Proteins of the adult mouse cerebellum (rows 1–504 of 6563)

Cerebellum was taken from adult mice with floxed Atxn2l alleles, with or without a tamoxifen-inducible CamK2a-promoter Cre. All mice were given tamoxifen at 2–3 months and sampled at about 9 months. Both genotypes are pooled here to describe the tissue, which the CamK2a driver targets little.

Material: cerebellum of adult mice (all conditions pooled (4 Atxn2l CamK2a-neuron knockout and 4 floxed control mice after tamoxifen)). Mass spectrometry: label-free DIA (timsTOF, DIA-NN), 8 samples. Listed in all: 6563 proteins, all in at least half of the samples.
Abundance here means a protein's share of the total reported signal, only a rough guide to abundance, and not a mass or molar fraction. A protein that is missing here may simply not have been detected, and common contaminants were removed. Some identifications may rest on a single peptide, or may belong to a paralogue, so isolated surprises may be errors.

rank,gene,protein_name,matched_species,amount (%),detected_in
1,ATP5F1A,,,1.5,8/8
2,TPI1,,,1.3,8/8
3,STXBP1,,,1,8/8
4,ATP1A3,,,0.92,8/8
5,YWHAZ,,,0.72,8/8
6,TUBB4B,,,0.69,8/8
7,HSPA8,,,0.58,8/8
8,YWHAE,,,0.58,8/8
9,ATP5F1B,,,0.58,8/8
10,ATP1A2,,,0.57,8/8
11,STX1B,,,0.54,8/8
12,CFL1,,,0.51,8/8
13,ALDOA,,,0.5,8/8
14,ATP1B2,,,0.49,8/8
15,COX6C,,,0.45,8/8
16,ATP1B1,,,0.44,8/8
17,MBP,,,0.44,8/8
18,ENO1,,,0.41,8/8
19,ATP6V1E1,,,0.41,8/8
20,VDAC1,,,0.39,8/8
21,NCAM1,,,0.39,8/8
22,VDAC2,,,0.39,8/8
23,PLP1,,,0.39,8/8
24,YWHAQ,,,0.36,8/8
25,YWHAH,,,0.33,8/8
26,HSPD1,,,0.33,8/8
27,DNM1,,,0.33,8/8
28,H4C16,,,0.32,8/8
29,ALDOC,,,0.32,8/8
30,NDUFA4,,,0.32,8/8
31,ENO2,,,0.3,8/8
32,NEFL,,,0.3,8/8
33,CNP,,,0.29,8/8
34,ATP2B3,,,0.29,8/8
35,CALB2,,,0.29,8/8
36,ATP2B2,,,0.29,8/8
37,RAB3A,,,0.28,8/8
38,SPTAN1,,,0.28,8/8
39,SYP,,,0.28,8/8
40,ATP6V1A,,,0.27,8/8
41,YWHAG,,,0.27,8/8
42,ATP1A1,,,0.27,8/8
43,H1-0,,,0.27,8/8
44,VSNL1,,,0.27,8/8
45,NSF,,,0.27,8/8
46,CLTC,,,0.26,8/8
47,CLTB,,,0.25,8/8
48,NEFM,,,0.25,8/8
49,TUBB2A,,,0.25,8/8
50,MDH1,,,0.25,8/8
51,ACO2,,,0.24,8/8
52,SH3GL2,,,0.24,8/8
53,TUBB3,,,0.24,8/8
54,NDRG2,,,0.23,8/8
55,PACSIN1,,,0.23,8/8
56,GOT1,,,0.23,8/8
57,PRDX1,,,0.23,8/8
58,SLC1A2,,,0.23,8/8
59,INA,,,0.23,8/8
60,GNAO1,,,0.23,8/8
61,CYCS,,,0.22,8/8
62,CKB,,,0.22,8/8
63,PKM,,,0.22,8/8
64,SNAP25,,,0.22,8/8
65,GPI,,,0.22,8/8
66,HK1,,,0.22,8/8
67,MDH2,,,0.21,8/8
68,IMPA1,,,0.21,8/8
69,SUCLG1,,,0.21,8/8
70,PGK1,,,0.21,8/8
71,GSTM5,,,0.21,8/8
72,PCP4,,,0.21,8/8
73,MIF,,,0.21,8/8
74,ATP5F1C,,,0.21,8/8
75,DSTN,,,0.2,8/8
76,UQCRB,,,0.2,8/8
77,IDH3A,,,0.2,8/8
78,HNRNPA2B1,,,0.2,8/8
79,LDHB,,,0.2,8/8
80,TUBB4A,,,0.19,8/8
81,ALB,,,0.19,8/8
82,ATP4A,,,0.19,7/8
83,MAPT,,,0.19,8/8
84,SYT1,,,0.19,8/8
85,SYN1,,,0.19,8/8
86,SEPTIN4,,,0.19,8/8
87,ATP6V1B2,,,0.18,8/8
88,SUCLG2,,,0.18,8/8
89,NDUFB10,,,0.18,8/8
90,AHCYL1,,,0.18,8/8
91,EEF2,,,0.18,8/8
92,HSP90AA1,,,0.18,8/8
93,HNRNPD,,,0.17,8/8
94,TAGLN3,,,0.17,8/8
95,NDUFV1,,,0.17,8/8
96,HNRNPU,,,0.17,8/8
97,SPTBN1,,,0.17,8/8
98,ITPR1,,,0.17,8/8
99,DPYSL2,,,0.17,8/8
100,UQCRC1,,,0.17,8/8
101,GOT2,,,0.16,8/8
102,MT1F,,,0.16,8/8
103,H1-5,,,0.16,8/8
104,GLUL,,,0.16,8/8
105,ATP6V0A1,,,0.16,8/8
106,RAN,,,0.16,8/8
107,ATP5PB,,,0.16,8/8
108,CALB1,,,0.16,8/8
109,SEPTIN7,,,0.16,8/8
110,CALR,,,0.16,8/8
111,STIP1,,,0.16,8/8
112,NONO,,,0.16,8/8
113,TUBB,,,0.16,8/8
114,VDAC3,,,0.16,8/8
115,HMGB1,,,0.16,8/8
116,SYT2,,,0.15,8/8
117,PAFAH1B1,,,0.15,8/8
118,DLD,,,0.15,8/8
119,GPD1,,,0.15,8/8
120,AP2B1,,,0.15,8/8
121,TUBB2B,,,0.15,8/8
122,COX5B,,,0.15,8/8
123,PVALB,,,0.15,8/8
124,NME1,,,0.15,8/8
125,ENO3,,,0.15,8/8
126,UQCRC2,,,0.15,8/8
127,GAPDH,,,0.15,8/8
128,ATP6V1H,,,0.14,8/8
129,ATP6V0D1,,,0.14,8/8
130,NDRG3,,,0.14,8/8
131,RHOA,,,0.14,8/8
132,CSRP1,,,0.14,8/8
133,ATP2A2,,,0.14,8/8
134,CANX,,,0.14,8/8
135,MACROH2A1,,,0.14,8/8
136,NAPB,,,0.14,8/8
137,SLC12A5,,,0.14,8/8
138,QDPR,,,0.14,8/8
139,PRDX5,,,0.13,8/8
140,PEBP1,,,0.13,8/8
141,PFN2,,,0.13,8/8
142,NEFH,,,0.13,8/8
143,PDHA1,,,0.13,8/8
144,HNRNPAB,,,0.13,8/8
145,SDHA,,,0.13,8/8
146,VIM,,,0.13,8/8
147,SLC1A3,,,0.13,8/8
148,RPS14,,,0.13,8/8
149,RPS3A,,,0.13,8/8
150,GLS,,,0.13,8/8
151,PPIA,,,0.13,8/8
152,LMNB1,,,0.13,8/8
153,DLST,,,0.13,8/8
154,IDH3G,,,0.13,8/8
155,HNRNPL,,,0.13,8/8
156,COX6B1,,,0.12,8/8
157,UBA1,,,0.12,8/8
158,HSPA5,,,0.12,8/8
159,EPB41L3,,,0.12,8/8
160,SNAP91,,,0.12,8/8
161,ANXA5,,,0.12,8/8
162,GNB1,,,0.12,8/8
163,NCL,,,0.12,8/8
164,PDHB,,,0.12,8/8
165,NDUFS1,,,0.12,8/8
166,CORO1C,,,0.12,8/8
167,CAPZB,,,0.12,8/8
168,EWSR1,,,0.12,8/8
169,ATP5ME,,,0.12,8/8
170,SLC25A3,,,0.12,8/8
171,SUCLA2,,,0.11,8/8
172,CNTN1,,,0.11,8/8
173,GLUD1,,,0.11,8/8
174,MAP1B,,,0.11,8/8
175,CPLX2,,,0.11,8/8
176,NDUFS4,,,0.11,8/8
177,KCTD12,,,0.11,8/8
178,SPTBN2,,,0.11,8/8
179,HNRNPDL,,,0.11,8/8
180,ADD1,,,0.11,8/8
181,ACTR2,,,0.11,8/8
182,CAMK2D,,,0.11,8/8
183,GSTP1,,,0.11,8/8
184,SLC17A7,,,0.11,8/8
185,IDH3B,,,0.11,8/8
186,SLC25A12,,,0.11,8/8
187,ATP5F1D,,,0.11,8/8
188,HOMER3,,,0.1,8/8
189,PFKM,,,0.1,8/8
190,PPP3CA,,,0.1,8/8
191,SLC25A5,,,0.1,8/8
192,TNR,,,0.1,8/8
193,SEPTIN3,,,0.1,8/8
194,AP2M1,,,0.1,8/8
195,SFXN5,,,0.1,8/8
196,PTGES3,,,0.1,8/8
197,CAMK2B,,,0.1,8/8
198,NDUFS2,,,0.1,8/8
199,MYH10,,,0.1,8/8
200,RPL34,,,0.1,8/8
201,ANXA6,,,0.1,8/8
202,HSPA9,,,0.1,8/8
203,TUFM,,,0.1,8/8
204,RPH3A,,,0.099,8/8
205,HNRNPK,,,0.099,8/8
206,VCP,,,0.098,8/8
207,SRSF1,,,0.098,8/8
208,RAC1,,,0.098,8/8
209,PRKCG,,,0.098,8/8
210,NDUFS5,,,0.097,7/8
211,RPS6,,,0.096,8/8
212,DNM1L,,,0.096,8/8
213,ABAT,,,0.095,8/8
214,PURA,,,0.095,8/8
215,AP2S1,,,0.095,8/8
216,CA2,,,0.094,8/8
217,HNRNPA3,,,0.093,8/8
218,RAB7A,,,0.093,8/8
219,INPP5A,,,0.093,8/8
220,SOD2,,,0.093,8/8
221,H2AC21,,,0.093,8/8
222,PGAM1,,,0.093,8/8
223,CRMP1,,,0.092,8/8
224,NAPA,,,0.092,8/8
225,IMMT,,,0.092,8/8
226,RPL7A,,,0.091,8/8
227,NTM,,,0.09,8/8
228,HSP90AB1,,,0.09,8/8
229,PRDX3,,,0.089,8/8
230,ETFA,,,0.089,8/8
231,CHTOP,,,0.088,8/8
232,PCBP1,,,0.088,8/8
233,RTN3,,,0.088,8/8
234,DYNLRB1,,,0.088,8/8
235,RPS12,,,0.087,8/8
236,GNB2,,,0.087,8/8
237,ARPC2,,,0.087,8/8
238,ANK2,,,0.087,8/8
239,SLC25A22,,,0.087,8/8
240,PPP2R1A,,,0.086,8/8
241,DLAT,,,0.086,8/8
242,RAB2A,,,0.085,8/8
243,NDUFV2,,,0.084,8/8
244,MATR3,,,0.084,8/8
245,S100B,,,0.084,8/8
246,HPCAL1,,,0.083,8/8
247,RPL28,,,0.083,8/8
248,CLTA,,,0.082,8/8
249,SEPTIN11,,,0.082,8/8
250,PHYHIP,,,0.082,8/8
251,GDI1,,,0.081,8/8
252,OAT,,,0.081,8/8
253,RPS23,,,0.08,8/8
254,RPL10,,,0.08,8/8
255,HIBADH,,,0.08,8/8
256,OGDH,,,0.08,8/8
257,PGM1,,,0.079,8/8
258,SRSF3,,,0.079,8/8
259,CS,,,0.079,8/8
260,SIRT2,,,0.079,8/8
261,AHCY,,,0.079,8/8
262,RPL23A,,,0.078,8/8
263,TUBA4A,,,0.078,8/8
264,ARL3,,,0.078,8/8
265,CHMP4B,,,0.078,8/8
266,GPM6A,,,0.078,8/8
267,SDHB,,,0.078,8/8
268,COTL1,,,0.077,8/8
269,RPL32,,,0.077,8/8
270,Fam107b,Protein FAM107B isoform X1,Dipodomys ordii,0.077,8/8
271,RHOB,,,0.077,8/8
272,CISD1,,,0.077,8/8
273,GNAQ,,,0.077,8/8
274,SNRPD3,,,0.076,8/8
275,YWHAB,,,0.076,8/8
276,CCT8,,,0.075,8/8
277,MAPRE3,,,0.075,8/8
278,CCT3,,,0.075,8/8
279,MARCKS,,,0.074,8/8
280,UCHL1,,,0.074,8/8
281,GRB2,,,0.074,8/8
282,CCT2,,,0.074,8/8
283,PDIA3,,,0.073,8/8
284,RHOG,,,0.073,8/8
285,SARS1,,,0.072,8/8
286,MTCH2,,,0.072,8/8
287,ACADL,,,0.072,8/8
288,PHYHIPL,,,0.072,8/8
289,NLRX1,,,0.072,8/8
290,MYL6,,,0.072,8/8
291,ACOT7,,,0.072,8/8
292,NDUFAB1,,,0.071,8/8
293,RPS3,,,0.071,8/8
294,PRDX6,,,0.071,8/8
295,SCRN1,,,0.071,8/8
296,GFAP,,,0.07,8/8
297,LIN7A,,,0.07,8/8
298,NACA,,,0.07,8/8
299,DYNC1H1,,,0.07,8/8
300,MAG,,,0.07,8/8
301,PCBP2,,,0.07,8/8
302,EEF1A2,,,0.07,8/8
303,CAND1,,,0.07,8/8
304,OTUB1,,,0.07,8/8
305,GSR,,,0.069,8/8
306,SLC25A11,,,0.069,8/8
307,HSP90B1,,,0.069,8/8
308,SCAMP5,,,0.069,8/8
309,ATP6V1G2,,,0.069,8/8
310,CTTN,,,0.067,8/8
311,GNG2,,,0.067,8/8
312,SFPQ,,,0.067,8/8
313,HPRT1,,,0.067,8/8
314,RPS4X,,,0.067,8/8
315,TIMM13,,,0.067,8/8
316,SRSF5,,,0.066,8/8
317,SYN2,,,0.066,8/8
318,CDC42,,,0.066,8/8
319,DYNLL2,,,0.066,8/8
320,PSIP1,,,0.065,8/8
321,NDUFA7,,,0.065,8/8
322,PFN1,,,0.065,8/8
323,SLC44A1,,,0.065,8/8
324,AKR1A1,,,0.065,8/8
325,ALDH6A1,,,0.065,8/8
326,TKT,,,0.065,8/8
327,PPIB,,,0.064,8/8
328,HAPLN1,,,0.064,8/8
329,SH3GLB2,,,0.064,8/8
330,FHL1,,,0.064,8/8
331,GNG3,,,0.064,8/8
332,GPD2,,,0.064,8/8
333,DPYSL4,,,0.064,8/8
334,MAP1A,,,0.064,8/8
335,RPLP2,,,0.063,8/8
336,VAPA,,,0.063,8/8
337,RPL5,,,0.063,8/8
338,NDUFA8,,,0.063,8/8
339,MAPRE2,,,0.063,8/8
340,RPS2,,,0.063,8/8
341,RPS20,,,0.062,8/8
342,NAPG,,,0.062,8/8
343,ATP6V1F,,,0.062,8/8
344,NDUFA13,,,0.062,8/8
345,ATP5PO,,,0.062,8/8
346,TALDO1,,,0.061,8/8
347,KPNB1,,,0.061,8/8
348,MSN,,,0.061,8/8
349,LMNA,,,0.061,8/8
350,CORO1B,,,0.06,8/8
351,MAPK1,,,0.06,8/8
352,CBX3,,,0.06,8/8
353,CAMK2G,,,0.06,8/8
354,KHDRBS1,,,0.06,8/8
355,ATP2B1,,,0.06,8/8
356,KIAA0513,KIAA0513,Ficedula albicollis,0.06,8/8
357,NDRG1,,,0.06,8/8
358,ATP6V1C1,,,0.06,8/8
359,RPS8,,,0.059,8/8
360,DMXL2,,,0.059,8/8
361,CA8,,,0.059,8/8
362,WBP2,,,0.059,8/8
363,RPS24,,,0.059,8/8
364,CAMK4,,,0.059,8/8
365,OXCT1,,,0.059,8/8
366,ARF5,,,0.059,8/8
367,ACAT1,,,0.058,8/8
368,RPS13,,,0.058,8/8
369,FIS1,,,0.058,8/8
370,CAP1,,,0.058,8/8
371,TMOD2,,,0.058,8/8
372,RPL19,,,0.058,8/8
373,FUS,,,0.058,8/8
374,RAB14,,,0.058,8/8
375,UBE2V2,,,0.057,8/8
376,PSMA7,,,0.057,8/8
377,PYGB,,,0.057,8/8
378,AUH,,,0.057,8/8
379,CCT7,,,0.057,8/8
380,FTH1,,,0.057,8/8
381,SV2A,,,0.056,8/8
382,ELAVL1,,,0.056,8/8
383,RPS27,,,0.056,8/8
384,PCCA,,,0.056,8/8
385,ANP32B,,,0.056,8/8
386,RPS19,,,0.056,8/8
387,ALDH5A1,,,0.056,8/8
388,VCAN,,,0.056,8/8
389,RPL31,,,0.056,8/8
390,ALDH1L1,,,0.056,8/8
391,TST,,,0.056,8/8
392,ARPC5L,,,0.056,8/8
393,RAB33B,,,0.055,8/8
394,RPS9,,,0.055,8/8
395,NFASC,,,0.055,8/8
396,SLC4A4,,,0.055,8/8
397,MECP2,,,0.055,8/8
398,LDHA,,,0.055,8/8
399,HDGF,,,0.055,8/8
400,TOMM22,,,0.055,8/8
401,MPC2,,,0.055,8/8
402,RPL6,,,0.055,8/8
403,VAPB,,,0.054,8/8
404,RPL21,,,0.054,8/8
405,TUBB6,,,0.054,8/8
406,CFL2,,,0.054,8/8
407,HSPA4,,,0.054,8/8
408,WDR1,,,0.054,8/8
409,RAD23B,,,0.054,8/8
410,HP1BP3,,,0.053,8/8
411,GLTP,,,0.053,8/8
412,GPM6B,,,0.053,8/8
413,LSAMP,,,0.053,8/8
414,LGI3,,,0.053,8/8
415,OGDHL,,,0.053,8/8
416,PSMA3,,,0.053,8/8
417,CDC42EP4,,,0.053,8/8
418,ANK1,,,0.053,8/8
419,MRGPRF,,,0.053,8/8
420,RTN1,,,0.053,8/8
421,GPD1L,,,0.053,8/8
422,TMPO,,,0.052,8/8
423,CDK5,,,0.052,8/8
424,STOML2,,,0.052,8/8
425,EPN1,,,0.052,8/8
426,ACTN4,,,0.052,8/8
427,LUC7L2,,,0.052,8/8
428,GLO1,,,0.052,8/8
429,HNRNPM,,,0.052,8/8
430,PHGDH,,,0.052,8/8
431,RTCB,,,0.052,8/8
432,P4HB,,,0.052,8/8
433,ELOC,,,0.052,8/8
434,DNAJC5,,,0.052,8/8
435,PHB2,,,0.052,8/8
436,UQCRQ,,,0.052,8/8
437,KCNIP4,,,0.051,8/8
438,HNRNPR,,,0.051,8/8
439,RPL18,,,0.051,8/8
440,HNRNPC,,,0.051,8/8
441,GNAI1,,,0.051,8/8
442,RPL18A,,,0.051,8/8
443,FKBP4,,,0.051,8/8
444,GAD2,,,0.051,8/8
445,STX12,,,0.051,8/8
446,RPL3,,,0.05,8/8
447,IDH2,,,0.05,8/8
448,PCMT1,,,0.05,8/8
449,TPPP,,,0.05,8/8
450,DDX1,,,0.05,8/8
451,TOMM70,,,0.05,8/8
452,TSC22D1,,,0.05,8/8
453,CADM3,,,0.049,8/8
454,DDAH1,,,0.049,8/8
455,PRKAR2A,,,0.049,8/8
456,DDX39B,,,0.049,8/8
457,CACNA2D2,,,0.049,8/8
458,RPL35,,,0.049,8/8
459,MAP2,,,0.049,8/8
460,AKR1B1,,,0.049,8/8
461,LAP3,,,0.049,8/8
462,SEPTIN2,,,0.049,8/8
463,PSMA5,,,0.048,8/8
464,TPM3,,,0.048,8/8
465,CMPK1,,,0.048,8/8
466,GNB4,,,0.048,8/8
467,GDI2,,,0.048,8/8
468,AARS1,,,0.048,8/8
469,PITPNA,,,0.048,8/8
470,UBE2N,,,0.048,8/8
471,DNAJC6,,,0.048,8/8
472,EPB41L1,,,0.047,8/8
473,PDHX,,,0.047,8/8
474,GABARAPL2,,,0.047,8/8
475,RAB1A,,,0.047,8/8
476,ETFB,,,0.047,8/8
477,SNRPD2,,,0.047,8/8
478,RPL15,,,0.047,8/8
479,THEM4,,,0.047,8/8
480,AP2A1,,,0.046,8/8
481,AMPH,,,0.046,8/8
482,OPA1,,,0.046,8/8
483,KHSRP,,,0.046,8/8
484,RPL27,,,0.046,8/8
485,MAP2K1,,,0.046,8/8
486,CENPV,,,0.046,8/8
487,RPS7,,,0.046,8/8
488,PARK7,,,0.046,8/8
489,SUGT1,,,0.046,8/8
490,CADPS,,,0.046,8/8
491,ATP6V1D,,,0.046,8/8
492,FH,,,0.046,8/8
493,HAGH,,,0.046,8/8
494,PPME1,,,0.045,8/8
495,SEPTIN8,,,0.045,8/8
496,LMNB2,,,0.045,8/8
497,MAP6,,,0.045,8/8
498,PA2G4,,,0.045,8/8
499,RPL7,,,0.045,8/8
500,DLG1,,,0.045,8/8
501,NDUFA6,,,0.045,8/8
502,INPP1,,,0.045,8/8
503,KRAS,,,0.045,8/8
504,ALDH2,,,0.045,8/8

Alongside glycolytic, mitochondrial and synaptic proteins, the top includes cerebellum-enriched ALDOC, calretinin (CALB2) and the plasma-membrane calcium pumps ATP2B2 and ATP2B3. Histones H4 and H1-0 rank high, consistent with the densely packed nuclei of granule cells. Neurofilament light and medium chains and myelin proteins reflect the tissue's white matter.